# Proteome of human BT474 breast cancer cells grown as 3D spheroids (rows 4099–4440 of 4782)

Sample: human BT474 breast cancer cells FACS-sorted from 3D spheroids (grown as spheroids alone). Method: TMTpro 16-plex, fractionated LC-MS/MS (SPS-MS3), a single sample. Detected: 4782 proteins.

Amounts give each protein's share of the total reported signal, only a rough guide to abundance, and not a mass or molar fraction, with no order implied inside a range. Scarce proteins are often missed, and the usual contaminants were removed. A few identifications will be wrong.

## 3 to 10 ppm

| Symbol | Accession | Protein |
| --- | --- | --- |
| ABCC1 | P33527 | Multidrug resistance-associated protein 1 |
| ABL1 | P00519 | Tyrosine-protein kinase ABL1 |
| ACAD8 | Q9UKU7 | Isobutyryl-CoA dehydrogenase, mitochondrial |
| ACAP3 | Q96P50 | Arf-GAP with coiled-coil, ANK repeat and PH domain-containing protein 3 |
| ACOX3 | O15254 | Peroxisomal acyl-coenzyme A oxidase 3 |
| ACTR5 | Q9H9F9 | Actin-related protein 5 |
| ACTR8 | Q9H981 | Actin-related protein 8 |
| ACTRT1 | Q8TDG2 | Actin-related protein T1 |
| ADAM10 | O14672 | Disintegrin and metalloproteinase domain-containing protein 10 |
| ADARB1 | P78563 | Double-stranded RNA-specific editase 1 |
| ADSS1 | Q8N142 | Adenylosuccinate synthetase isozyme 1 |
| AFAP1L2 | Q8N4X5 | Actin filament-associated protein 1-like 2 |
| AFG2B | Q9BVQ7 | ATPase family gene 2 protein homolog B |
| AGK | Q53H12 | Acylglycerol kinase, mitochondrial |
| AIF1L | Q9BQI0 | Allograft inflammatory factor 1-like |
| AJUBA | Q96IF1 | LIM domain-containing protein ajuba |
| AKAP1 | Q92667 | A-kinase anchor protein 1, mitochondrial |
| AKT1S1 | Q96B36 | Proline-rich AKT1 substrate 1 |
| ANK1 | P16157 | Ankyrin-1 |
| ANKLE2 | Q86XL3 | Ankyrin repeat and LEM domain-containing protein 2 |
| ANKMY2 | Q8IV38 | Ankyrin repeat and MYND domain-containing protein 2 |
| ANKRD11 | Q6UB99 | Ankyrin repeat domain-containing protein 11 |
| AP4M1 | O00189 | AP-4 complex subunit mu-1 |
| APBB1IP | Q7Z5R6 | Amyloid beta A4 precursor protein-binding family B member 1-interacting protein |
| ARB2A | Q8WUF8 | Cotranscriptional regulator ARB2A |
| ARFGEF2 | Q9Y6D5 | Brefeldin A-inhibited guanine nucleotide-exchange protein 2 |
| ARID2 | Q68CP9 | AT-rich interactive domain-containing protein 2 |
| ARL6 | Q9H0F7 | ADP-ribosylation factor-like protein 6 |
| ARSB | P15848 | Arylsulfatase B |
| ASF1A | Q9Y294 | Histone chaperone ASF1A |
| ATAD3A | Q9NVI7 | ATPase family AAA domain-containing protein 3A |
| ATG101 | Q9BSB4 | Autophagy-related protein 101 |
| ATG13 | O75143 | Autophagy-related protein 13 |
| ATG9A | Q7Z3C6 | Autophagy-related protein 9A |
| ATL2 | Q8NHH9 | Atlastin-2 |
| ATP5ME | P56385 | ATP synthase F(0) complex subunit e, mitochondrial |
| ATP5MG | O75964 | ATP synthase F(0) complex subunit g, mitochondrial |
| ATR | Q13535 | Serine/threonine-protein kinase ATR |
| ATXN1 | P54253 | Ataxin-1 |
| ATXN7L3B | Q96GX2 | Ataxin-7-like protein 3B |
| B3GALT6 | Q96L58 | Beta-1,3-galactosyltransferase 6 |
| B3GAT3 | O94766 | Galactosylgalactosylxylosylprotein 3-beta-glucuronosyltransferase 3 |
| BBX | Q8WY36 | HMG box transcription factor BBX |
| BCKDK | O14874 | Branched-chain alpha-ketoacid dehydrogenase kinase |
| BPNT2 | Q9NX62 | Golgi-resident adenosine 3',5'-bisphosphate 3'-phosphatase |
| BPTF | Q12830 | Nucleosome-remodeling factor subunit BPTF |
| BSDC1 | Q9NW68 | BSD domain-containing protein 1 |
| BUB1 | O43683 | Mitotic checkpoint serine/threonine-protein kinase BUB1 |
| C7orf25 | Q9BPX7 | UPF0415 protein C7orf25 |
| CACNB3 | P54284 | Voltage-dependent L-type calcium channel subunit beta-3 |
| CAPN7 | Q9Y6W3 | Calpain-7 |
| CASKIN2 | Q8WXE0 | Caskin-2 |
| CASP2 | P42575 | Caspase-2 |
| CBX4 | O00257 | E3 SUMO-protein ligase CBX4 |
| CCDC186 | Q7Z3E2 | Coiled-coil domain-containing protein 186 |
| CCDC86 | Q9H6F5 | Coiled-coil domain-containing protein 86 |
| CD276 | Q5ZPR3 | CD276 antigen |
| CDC23 | Q9UJX2 | Cell division cycle protein 23 homolog |
| CDC42BPG | Q6DT37 | Serine/threonine-protein kinase MRCK gamma |
| CDK5RAP2 | Q96SN8 | CDK5 regulatory subunit-associated protein 2 |
| CEP44 | Q9C0F1 | Centrosomal protein of 44 kDa |
| CEP55 | Q53EZ4 | Centrosomal protein of 55 kDa |
| CHD1L | Q86WJ1 | Chromodomain-helicase-DNA-binding protein 1-like |
| CHKB | Q9Y259 | Choline/ethanolamine kinase |
| CHM | P24386 | Rab proteins geranylgeranyltransferase component A 1 |
| CHRAC1 | Q9NRG0 | Chromatin accessibility complex protein 1 |
| CHTF18 | Q8WVB6 | Chromosome transmission fidelity protein 18 homolog |
| CIAO2A | Q9H5X1 | Cytosolic iron-sulfur assembly component 2A |
| CIAO2B | Q9Y3D0 | Cytosolic iron-sulfur assembly component 2B |
| CLIC6 | Q96NY7 | Chloride intracellular channel protein 6 |
| CMSS1 | Q9BQ75 | Protein CMSS1 |
| CNNM3 | Q8NE01 | Metal transporter CNNM3 |
| CNNM4 | Q6P4Q7 | Metal transporter CNNM4 |
| COMMD7 | Q86VX2 | COMM domain-containing protein 7 |
| CPTP | Q5TA50 | Ceramide-1-phosphate transfer protein |
| CRBN | Q96SW2 | Protein cereblon |
| CRIPT | Q9P021 | Cysteine-rich PDZ-binding protein |
| CRLF3 | Q8IUI8 | Cytokine receptor-like factor 3 |
| CRYM-AS1 | A6NIL9 | Putative uncharacterized protein CRYM-AS1 |
| CSTF2 | P33240 | Cleavage stimulation factor subunit 2 |
| CUX1 | P39880 | Homeobox protein cut-like 1 |
| D2HGDH | Q8N465 | D-2-hydroxyglutarate dehydrogenase, mitochondrial |
| DCAF10 | Q5QP82 | DDB1- and CUL4-associated factor 10 |
| DCAF11 | Q8TEB1 | DDB1- and CUL4-associated factor 11 |
| DCAF16 | Q9NXF7 | DDB1- and CUL4-associated factor 16 |
| DCAF6 | Q58WW2 | DDB1- and CUL4-associated factor 6 |
| DDB2 | Q92466 | DNA damage-binding protein 2 |
| DDR1 | Q08345 | Epithelial discoidin domain-containing receptor 1 |
| DDX31 | Q9H8H2 | ATP-dependent DNA helicase DDX31 |
| DERL1 | Q9BUN8 | Derlin-1 |
| DHX57 | Q6P158 | Putative ATP-dependent RNA helicase DHX57 |
| DIAPH2 | O60879 | Protein diaphanous homolog 2 |
| DIAPH3 | Q9NSV4 | Protein diaphanous homolog 3 |
| DIMT1 | Q9UNQ2 | Dimethyladenosine transferase |
| DNAJB6 | O75190 | DnaJ homolog subfamily B member 6 |
| DOCK4 | Q8N1I0 | Dedicator of cytokinesis protein 4 |
| DPYSL4 | O14531 | Dihydropyrimidinase-related protein 4 |
| DR1 | Q01658 | Protein Dr1 |
| DTWD1 | Q8N5C7 | tRNA-uridine aminocarboxypropyltransferase 1 |
| DVL1 | O14640 | Segment polarity protein dishevelled homolog DVL-1 |
| EAPP | Q56P03 | E2F-associated phosphoprotein |
| ECD | O95905 | Protein ecdysoneless homolog |
| ECT2 | Q9H8V3 | Protein ECT2 |
| EEFSEC | P57772 | Selenocysteine-specific elongation factor |
| EHBP1 | Q8NDI1 | EH domain-binding protein 1 |
| EIF4EBP1 | Q13541 | Eukaryotic translation initiation factor 4E-binding protein 1 |
| ENY2 | Q9NPA8 | Transcription and mRNA export factor ENY2 |
| EPC1 | Q9H2F5 | Enhancer of polycomb homolog 1 |
| ERCC3 | P19447 | General transcription and DNA repair factor IIH helicase/translocase subunit XPB |
| ETFDH | Q16134 | Electron transfer flavoprotein-ubiquinone oxidoreductase, mitochondrial |
| EZH2 | Q15910 | Histone-lysine N-methyltransferase EZH2 |
| FAHD2A | Q96GK7 | Oxaloacetate tautomerase FAHD2A, mitochondrial |
| FAM107B | Q9H098 | Protein FAM107B |
| FAM32A | Q9Y421 | Protein FAM32A |
| FBXO7 | Q9Y3I1 | F-box only protein 7 |
| FBXO9 | Q9UK97 | F-box only protein 9 |
| FKBP1A | P62942 | Peptidyl-prolyl cis-trans isomerase FKBP1A |
| FKBP7 | Q9Y680 | Peptidyl-prolyl cis-trans isomerase FKBP7 |
| FRMD8 | Q9BZ67 | FERM domain-containing protein 8 |
| FSD1 | Q9BTV5 | Fibronectin type III and SPRY domain-containing protein 1 |
| FTSJ1 | Q9UET6 | tRNA (cytidine(32)/guanosine(34)-2'-O)-methyltransferase |
| FUCA1 | P04066 | Tissue alpha-L-fucosidase |
| FYTTD1 | Q96QD9 | UAP56-interacting factor |
| GATAD2A | Q86YP4 | Transcriptional repressor p66-alpha |
| GDPGP1 | Q6ZNW5 | GDP-D-glucose phosphorylase 1 |
| GID4 | Q8IVV7 | Glucose-induced degradation protein 4 homolog |
| GK | P32189 | Glycerol kinase |
| GMIP | Q9P107 | GEM-interacting protein |
| GPCPD1 | Q9NPB8 | Glycerophosphocholine phosphodiesterase GPCPD1 |
| GPSM1 | Q86YR5 | G-protein-signaling modulator 1 |
| GRHL2 | Q6ISB3 | Grainyhead-like protein 2 homolog |
| GSTCD | Q8NEC7 | Glutathione S-transferase C-terminal domain-containing protein |
| GTF2H4 | Q92759 | General transcription factor IIH subunit 4 |
| GTPBP10 | A4D1E9 | GTP-binding protein 10 |
| GTSE1 | Q9NYZ3 | G2 and S phase-expressed protein 1 |
| GVINP1 | Q7Z2Y8 | Interferon-induced very large GTPase 1 |
| HDAC3 | O15379 | Histone deacetylase 3 |
| HDDC2 | Q7Z4H3 | 5'-deoxynucleotidase HDDC2 |
| HELZ2 | Q9BYK8 | 3'-5' exoribonuclease HELZ2 |
| HERC2 | O95714 | E3 ubiquitin-protein ligase HERC2 |
| HLA-DRB1 | P01911 | HLA class II histocompatibility antigen, DRB1 beta chain |
| HLCS | P50747 | Biotin--protein ligase |
| HMCES | Q96FZ2 | Abasic site processing protein HMCES |
| HMG20A | Q9NP66 | High mobility group protein 20A |
| IFIH1 | Q9BYX4 | Interferon-induced helicase C domain-containing protein 1 |
| IFT56 | A0AVF1 | Intraflagellar transport protein 56 |
| IFT81 | Q8WYA0 | Intraflagellar transport protein 81 homolog |
| IGLL1 | P15814 | Immunoglobulin lambda-like polypeptide 1 |
| INO80 | Q9ULG1 | Chromatin-remodeling ATPase INO80 |
| INTS6 | Q9UL03 | Integrator complex subunit 6 |
| IRAK4 | Q9NWZ3 | Interleukin-1 receptor-associated kinase 4 |
| IRF2BP1 | Q8IU81 | Interferon regulatory factor 2-binding protein 1 |
| JMY | Q8N9B5 | Junction-mediating and -regulatory protein |
| KAT8 | Q9H7Z6 | Histone acetyltransferase KAT8 |
| KATNB1 | Q9BVA0 | Katanin p80 WD40 repeat-containing subunit B1 |
| KCMF1 | Q9P0J7 | E3 ubiquitin-protein ligase KCMF1 |
| KDM6A | O15550 | Lysine-specific demethylase 6A |
| KHDC4 | Q7Z7F0 | KH homology domain-containing protein 4 |
| KIAA0513 | O60268 | Uncharacterized protein KIAA0513 |
| KIAA0930 | Q6ICG6 | Uncharacterized protein KIAA0930 |
| KLHDC3 | Q9BQ90 | Kelch domain-containing protein 3 |
| KRAS | P01116 | GTPase KRas |
| LAPTM4B | Q86VI4 | Lysosomal-associated transmembrane protein 4B |
| LCP1 | P13796 | Plastin-2 |
| LRCH3 | Q96II8 | DISP complex protein LRCH3 |
| LRRC20 | Q8TCA0 | Leucine-rich repeat-containing protein 20 |
| MAP4K3 | Q8IVH8 | Mitogen-activated protein kinase kinase kinase kinase 3 |
| MAPK7 | Q13164 | Mitogen-activated protein kinase 7 |
| MBNL1 | Q9NR56 | Muscleblind-like protein 1 |
| MDN1 | Q9NU22 | Midasin |
| ME3 | Q16798 | NADP-dependent malic enzyme, mitochondrial |
| MECR | Q9BV79 | Enoyl-[acyl-carrier-protein] reductase, mitochondrial |
| MED24 | O75448 | Mediator of RNA polymerase II transcription subunit 24 |
| MED27 | Q6P2C8 | Mediator of RNA polymerase II transcription subunit 27 |
| MET | P08581 | Hepatocyte growth factor receptor |
| METTL13 | Q8N6R0 | eEF1A lysine and N-terminal methyltransferase |
| MIB1 | Q86YT6 | E3 ubiquitin-protein ligase MIB1 |
| MICALL2 | Q8IY33 | MICAL-like protein 2 |
| MIER3 | Q7Z3K6 | Mesoderm induction early response protein 3 |
| MINDY1 | Q8N5J2 | Ubiquitin carboxyl-terminal hydrolase MINDY-1 |
| MKLN1 | Q9UL63 | Muskelin |
| MOCS2 | O96007 | Molybdopterin synthase catalytic subunit |
| MPP2 | Q14168 | MAGUK p55 subfamily member 2 |
| MTCL2 | O94964 | Microtubule cross-linking factor 2 |
| MTIF2 | P46199 | Translation initiation factor IF-2, mitochondrial |
| MTRF1 | O75570 | Peptide chain release factor 1, mitochondrial |
| MVB12A | Q96EY5 | Multivesicular body subunit 12A |
| MYD88 | Q99836 | Myeloid differentiation primary response protein MyD88 |
| MYO18B | Q8IUG5 | Unconventional myosin-XVIIIb |
| NAAA | Q02083 | N-acylethanolamine-hydrolyzing acid amidase |
| NCAM2 | O15394 | Neural cell adhesion molecule 2 |
| NCEH1 | Q6PIU2 | Neutral cholesterol ester hydrolase 1 |
| NEBL | O76041 | Nebulette |
| NEDD1 | Q8NHV4 | Protein NEDD1 |
| NF2 | P35240 | Merlin |
| NFYA | P23511 | Nuclear transcription factor Y subunit alpha |
| NFYB | P25208 | Nuclear transcription factor Y subunit beta |
| NGRN | Q9NPE2 | Neugrin |
| NKAP | Q8N5F7 | NF-kappa-B-activating protein |
| NKTR | P30414 | NK-tumor recognition protein |
| NME7 | Q9Y5B8 | Nucleoside diphosphate kinase homolog 7 |
| NOC3L | Q8WTT2 | Nucleolar complex protein 3 homolog |
| NOP53 | Q9NZM5 | Ribosome biogenesis protein NOP53 |
| NSRP1 | Q9H0G5 | Nuclear speckle splicing regulatory protein 1 |
| NSUN4 | Q96CB9 | 5-cytosine rRNA methyltransferase NSUN4 |
| NTAN1 | Q96AB6 | Protein N-terminal asparagine amidohydrolase |
| NTAQ1 | Q96HA8 | Protein N-terminal glutamine amidohydrolase |
| NUCB2 | P80303 | Nucleobindin-2 |
| NUDT12 | Q9BQG2 | NAD-capped RNA hydrolase NUDT12 |
| NUDT16L1 | Q9BRJ7 | Tudor-interacting repair regulator protein |
| NVL | O15381 | Nuclear valosin-containing protein-like |
| OAS3 | Q9Y6K5 | 2'-5'-oligoadenylate synthase 3 |
| ORC4 | O43929 | Origin recognition complex subunit 4 |
| OSBPL11 | Q9BXB4 | Oxysterol-binding protein-related protein 11 |
| OTUD6B | Q8N6M0 | Deubiquitinase OTUD6B |
| OTUD7B | Q6GQQ9 | OTU domain-containing protein 7B |
| OXNAD1 | Q96HP4 | Oxidoreductase NAD-binding domain-containing protein 1 |
| P3H3 | Q8IVL6 | Prolyl 3-hydroxylase 3 |
| P4HTM | Q9NXG6 | Transmembrane prolyl 4-hydroxylase |
| PAGR1 | Q9BTK6 | PAXIP1-associated glutamate-rich protein 1 |
| PARP14 | Q460N5 | Protein mono-ADP-ribosyltransferase PARP14 |
| PAXBP1 | Q9Y5B6 | PAX3- and PAX7-binding protein 1 |
| PCIF1 | Q9H4Z3 | mRNA (2'-O-methyladenosine-N(6)-)-methyltransferase |
| PDCD2 | Q16342 | Programmed cell death protein 2 |
| PDE6D | O43924 | Retinal rod rhodopsin-sensitive cGMP 3',5'-cyclic phosphodiesterase subunit delta |
| PEX5 | P50542 | Peroxisomal targeting signal 1 receptor |
| PFKFB3 | Q16875 | 6-phosphofructo-2-kinase/fructose-2,6-bisphosphatase 3 |
| PGRMC1 | O00264 | Membrane-associated progesterone receptor component 1 |
| PGRMC2 | O15173 | Membrane-associated progesterone receptor component 2 |
| PHF20L1 | A8MW92 | PHD finger protein 20-like protein 1 |
| PHIP | Q8WWQ0 | PH-interacting protein |
| PI4K2A | Q9BTU6 | Phosphatidylinositol 4-kinase type 2-alpha |
| PIBF1 | Q8WXW3 | Progesterone-induced-blocking factor 1 |
| PITHD1 | Q9GZP4 | PITH domain-containing protein 1 |
| PKP2 | Q99959 | Plakophilin-2 |
| PLCD1 | P51178 | 1-phosphatidylinositol 4,5-bisphosphate phosphodiesterase delta-1 |
| PLEKHA2 | Q9HB19 | Pleckstrin homology domain-containing family A member 2 |
| POLA2 | Q14181 | DNA polymerase alpha subunit B |
| POLG | P54098 | DNA polymerase subunit gamma-1 |
| POLR3D | P05423 | DNA-directed RNA polymerase III subunit RPC4 |
| POLR3E | Q9NVU0 | DNA-directed RNA polymerase III subunit RPC5 |
| POMP | Q9Y244 | Proteasome maturation protein |
| PPHLN1 | Q8NEY8 | Periphilin-1 |
| PSME4 | Q14997 | Proteasome activator complex subunit 4 |
| PTS | Q03393 | 6-pyruvoyl tetrahydrobiopterin synthase |
| R3HDM2 | Q9Y2K5 | R3H domain-containing protein 2 |
| RAB27A | P51159 | Ras-related protein Rab-27A |
| RABL3 | Q5HYI8 | Rab-like protein 3 |
| RACGAP1 | Q9H0H5 | Rac GTPase-activating protein 1 |
| RAMAC | Q9BTL3 | RNA guanine-N7 methyltransferase activating subunit |
| RBM27 | Q9P2N5 | RNA-binding protein 27 |
| RCC1L | Q96I51 | RCC1-like G exchanging factor-like protein |
| RGL2 | O15211 | Ral guanine nucleotide dissociation stimulator-like 2 |
| RGS12 | O14924 | Regulator of G-protein signaling 12 |
| RMC1 | Q96DM3 | Regulator of MON1-CCZ1 complex |
| RNF149 | Q8NC42 | E3 ubiquitin-protein ligase RNF149 |
| RNF220 | Q5VTB9 | E3 ubiquitin-protein ligase RNF220 |
| RPL37A | P61513 | Large ribosomal subunit protein eL43 |
| RRAD | P55042 | GTP-binding protein RAD |
| RSBN1 | Q5VWQ0 | Lysine-specific demethylase 9 |
| RTL8C | A6ZKI3 | Retrotransposon Gag-like protein 8C |
| RUFY3 | Q7L099 | Protein RUFY3 |
| RXRA | P19793 | Retinoic acid receptor RXR-alpha |
| SELENOF | O60613 | Selenoprotein F |
| SELENOH | Q8IZQ5 | Selenoprotein H |
| SEMA4G | Q9NTN9 | Semaphorin-4G |
| SETD2 | Q9BYW2 | Histone-lysine N-methyltransferase SETD2 |
| SETX | Q7Z333 | Probable helicase senataxin |
| SGTA | O43765 | Small glutamine-rich tetratricopeptide repeat-containing protein alpha |
| SIAE | Q9HAT2 | Sialate O-acetylesterase |
| SIL1 | Q9H173 | Nucleotide exchange factor SIL1 |
| SLAIN2 | Q9P270 | SLAIN motif-containing protein 2 |
| SNX18 | Q96RF0 | Sorting nexin-18 |
| SNX24 | Q9Y343 | Sorting nexin-24 |
| SORL1 | Q92673 | Sortilin-related receptor |
| SPATS2L | Q9NUQ6 | SPATS2-like protein |
| SPG21 | Q9NZD8 | Maspardin |
| SPIRE1 | Q08AE8 | Protein spire homolog 1 |
| STK11IP | Q8N1F8 | Serine/threonine-protein kinase 11-interacting protein |
| STK38L | Q9Y2H1 | Serine/threonine-protein kinase 38-like |
| SUMF1 | Q8NBK3 | Formylglycine-generating enzyme |
| SYNC | Q9H7C4 | Syncoilin |
| TACSTD2 | P09758 | Tumor-associated calcium signal transducer 2 |
| TANC1 | Q9C0D5 | Protein TANC1 |
| TASOR2 | Q5VWN6 | Protein TASOR 2 |
| TBC1D22B | Q9NU19 | TBC1 domain family member 22B |
| TBC1D23 | Q9NUY8 | TBC1 domain family member 23 |
| TBC1D8B | Q0IIM8 | TBC1 domain family member 8B |
| TCF20 | Q9UGU0 | Transcription factor 20 |
| TCP11L1 | Q9NUJ3 | T-complex protein 11-like protein 1 |
| TDP2 | O95551 | Tyrosyl-DNA phosphodiesterase 2 |
| TDRD7 | Q8NHU6 | Tudor domain-containing protein 7 |
| TGFBR2 | P37173 | TGF-beta receptor type-2 |
| TGOLN2 | O43493 | Trans-Golgi network integral membrane protein 2 |
| TGS1 | Q96RS0 | Trimethylguanosine synthase |
| THTPA | Q9BU02 | Thiamine-triphosphatase |
| TIMELESS | Q9UNS1 | Protein timeless homolog |
| TIMP2 | P16035 | Metalloproteinase inhibitor 2 |
| TMA16 | Q96EY4 | Translation machinery-associated protein 16 |
| TMED8 | Q6PL24 | Protein TMED8 |
| TMEM184B | Q9Y519 | Transmembrane protein 184B |
| TMEM192 | Q8IY95 | Transmembrane protein 192 |
| TMTC3 | Q6ZXV5 | Protein O-mannosyl-transferase TMTC3 |
| TOMM20 | Q15388 | Mitochondrial import receptor subunit TOM20 homolog |
| TOMM22 | Q9NS69 | Mitochondrial import receptor subunit TOM22 homolog |
| TOR1AIP1 | Q5JTV8 | Torsin-1A-interacting protein 1 |
| TPPP3 | Q9BW30 | Tubulin polymerization-promoting protein family member 3 |
| TSC1 | Q92574 | Hamartin |
| TSPYL1 | Q9H0U9 | Testis-specific Y-encoded-like protein 1 |
| TSR3 | Q9UJK0 | 18S rRNA aminocarboxypropyltransferase |
| TTC17 | Q96AE7 | Tetratricopeptide repeat protein 17 |
| TYSND1 | Q2T9J0 | Peroxisomal leader peptide-processing protease |
| UBA7 | P41226 | Ubiquitin-like modifier-activating enzyme 7 |
| UBE2F | Q969M7 | NEDD8-conjugating enzyme UBE2F |
| UBR2 | Q8IWV8 | E3 ubiquitin-protein ligase UBR2 |
| UBR3 | Q6ZT12 | E3 ubiquitin-protein ligase UBR3 |
| UNC119 | Q13432 | Protein unc-119 homolog A |
| USP25 | Q9UHP3 | Ubiquitin carboxyl-terminal hydrolase 25 |
| USP34 | Q70CQ2 | Ubiquitin carboxyl-terminal hydrolase 34 |
| VHL | P40337 | von Hippel-Lindau disease tumor suppressor |
| VMA22 | Q96NT0 | Vacuolar ATPase assembly protein VMA22 |
| VPS28 | Q9UK41 | Vacuolar protein sorting-associated protein 28 homolog |
| VPS37A | Q8NEZ2 | Vacuolar protein sorting-associated protein 37A |
| VPS39 | Q96JC1 | Vam6/Vps39-like protein |
| VPS50 | Q96JG6 | Syndetin |
| VPS72 | Q15906 | Vacuolar protein sorting-associated protein 72 homolog |
| WDR13 | A0A087X091 | WD repeat-containing protein 13 |
| WDR46 | O15213 | WD repeat-containing protein 46 |
| WDR74 | Q6RFH5 | WD repeat-containing protein 74 |
| XIAP | P98170 | E3 ubiquitin-protein ligase XIAP |
| XPO4 | Q9C0E2 | Exportin-4 |
| YIPF6 | Q96EC8 | Protein YIPF6 |
| YPEL5 | P62699 | Protein yippee-like 5 |
| YTHDC2 | Q9H6S0 | 3'-5' RNA helicase YTHDC2 |
| ZCCHC17 | Q9NP64 | Zinc finger CCHC domain-containing protein 17 |
| ZMYM2 | Q9UBW7 | Zinc finger MYM-type protein 2 |
| ZNF148 | Q9UQR1 | Zinc finger protein 148 |
| ZNF24 | P17028 | Zinc finger protein 24 |
| ZNF512B | Q96KM6 | Zinc finger protein 512B |
| ZNHIT2 | Q9UHR6 | Zinc finger HIT domain-containing protein 2 |
| ZYG11B | Q9C0D3 | Protein zyg-11 homolog B |
| ZZEF1 | O43149 | Zinc finger ZZ-type and EF-hand domain-containing protein 1 |